PF3D7_0820900, Uncharacterized protein, Plasmodium falciparum

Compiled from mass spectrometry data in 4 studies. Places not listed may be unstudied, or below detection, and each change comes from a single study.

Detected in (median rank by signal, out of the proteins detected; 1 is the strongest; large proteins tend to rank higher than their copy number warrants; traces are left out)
gametocytes  #1900 of 4300 (1 study)
cultured cells  #2400 of 3600 (1 study)
asexual blood stage (Plasmodium falciparum with Homo sapiens)  #3700 of 5900 (1 study)

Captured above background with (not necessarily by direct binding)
PhIL1-BirA-GFP with biotin vs wild-type 3D7 with biotin — streptavidin pull-downs from Plasmodium falciparum PfPhIL1-BirA-GFP blood-stage parasites vs streptavidin pull-downs from Plasmodium falciparum 3D7 blood-stage parasites — 2.8-fold (n=2)